## Cadherin 3 (Cdh3), Rattus norvegicus

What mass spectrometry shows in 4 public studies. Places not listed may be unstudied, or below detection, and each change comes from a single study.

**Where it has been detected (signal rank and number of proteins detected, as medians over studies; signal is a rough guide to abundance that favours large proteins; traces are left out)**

- Sertoli cells; rank 1300 of 4400 (1 study)
- astrocytes; rank 1400 of 3700 (1 study)
- urine; rank 1100 of 1900 (1 study)
- primitive heart tube; rank 2200 of 7100 (1 study)
- heart primordium; rank 3000 of 7200 (1 study)
- spermatids; rank 2700 of 4200 (1 study)
- spermatocytes; rank 3000 of 4300 (1 study)